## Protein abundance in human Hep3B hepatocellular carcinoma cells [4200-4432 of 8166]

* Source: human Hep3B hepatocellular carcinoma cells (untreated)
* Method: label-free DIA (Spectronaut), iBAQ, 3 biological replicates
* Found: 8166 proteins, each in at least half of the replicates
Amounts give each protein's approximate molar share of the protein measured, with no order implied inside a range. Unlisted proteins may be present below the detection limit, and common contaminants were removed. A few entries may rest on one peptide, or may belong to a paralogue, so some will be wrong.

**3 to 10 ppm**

* AAMDC
* ABHD16A
* ABHD3
* ACAD11
* ACAD8
* ACTMAP
* ACTR6
* ADO
* AFG2B
* AGO1
* AGPAT2
* AKR7A3
* ALG12
* ANAPC1
* ANAPC5
* ARRDC1
* AVL9
* BAG1
* BAIAP2
* BGN
* BORCS5
* BPGM
* BRCC3
* BRK1
* C1orf122
* C2CD5
* CACTIN
* CCNDBP1
* CDC6
* CEBPG
* CENPF
* CHAC2
* CIP2A
* CLIC3
* CNNM3
* COBL
* COG1
* COL5A2
* COMMD4
* COQ9
* CRADD
* CRYAB
* CXXC1
* CXXC5
* CYBC1
* DAGLB
* DEGS1
* DENND10
* DERL2
* DLGAP4
* DNAJC21
* DNM1
* DPY19L1
* EHBP1
* EPHX2
* EPS8L1
* ERBB2
* ERCC2
* ERGIC2
* ERI1
* EXOC6
* FADS2
* FAM83G
* FANCI
* FASTKD5
* FGL1
* FLRT3
* FNBP1
* FRK
* GALK2
* GALNT7
* GCC2
* GLT8D1
* GLYCTK
* GOLGA3
* GOLGA5
* GPN3
* GRB14
* GSTZ1
* GULP1
* HABP2
* HDDC3
* HID1
* HLA-B
* HMCES
* HOOK3
* HUS1
* IFT25
* INO80C
* ISCA2
* ITGB5
* KBTBD2
* KMT2E
* LDLR
* LLGL1
* LPCAT3
* LPIN2
* MAEA
* MAFG
* MALSU1
* MAN1B1
* MAPK9
* MBD2
* MBOAT7
* MCL1
* MEX3D
* MICALL1
* MIOS
* MLST8
* MON2
* MPP2
* MRPL42
* MSTO1
* MTCL2
* MTFR1L
* MTRR
* NAA30
* NARS2
* NCKIPSD
* NEDD1
* NFKBIB
* NFYB
* NGLY1
* NOL4L
* NPTN
* NSMCE2
* NUDT4B
* OPLAH
* OPTN
* OSBPL11
* OTUD7B
* OXSM
* PARD3
* PARP2
* PBRM1
* PCDH7
* PDPR
* PGGT1B
* PHKG2
* PIK3R4
* PKIB
* PKP4
* PMF1
* PML
* POFUT2
* POMP
* POSTN
* PPCDC
* PRCP
* PRKAA2
* PRKRIP1
* PROSER2
* PRR11
* PRR5
* PSMD10
* PTBP2
* PTGIS
* PTPN6
* QSOX1
* RAB11FIP1
* RAB12
* RAB23
* RAB41
* RABEPK
* RABGAP1
* RBMS2
* RCE1
* RCOR1
* REL
* RELL1
* RGN
* RIOK1
* RNF25
* RPAIN
* RPAP1
* SDCBP2
* SELENOM
* SERPINA5
* SETD7
* SHOC2
* SLC18B1
* SLC25A15
* SLC27A2
* SLC30A9
* SLC7A1
* SMAD4
* SMARCD3
* SMYD3
* SNUPN
* SNX8
* SPAG1
* SPART
* SPHK1
* SPNS1
* ST6GAL1
* STRIP1
* STX16
* STX18
* SULT1C2
* SUMO3
* TADA3
* TAGLN3
* TBC1D9B
* TBK1
* TCF25
* TEAD1
* TGOLN2
* THAP11
* TJAP1
* TLN2
* TM9SF1
* TMEM177
* TMEM50A
* TPST1
* TRAF2
* TRIM32
* TRMT5
* TSEN2
* TSPAN13
* UBE2B
* ULK3
* URGCP
* URM1
* UTP20
* UTP6
* VMA12
* VMP1
* WDHD1
* WDR48
* YIF1A
* YIPF5
* YIPF6
* ZMYND8